== LOC_Os03g07150 Serine/threonine-protein phosphatase in Oryza sativa ==

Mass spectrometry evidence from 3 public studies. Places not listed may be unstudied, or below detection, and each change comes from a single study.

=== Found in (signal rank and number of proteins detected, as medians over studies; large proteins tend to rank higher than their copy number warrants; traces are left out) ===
leaf	#2300 of 4500 (2 studies, 1600 to 2900)
shoot (Oryza sativa with Rhizoctonia solani)	#2400 of 4300 (1 study)
shoot	#2500 of 4300 (1 study)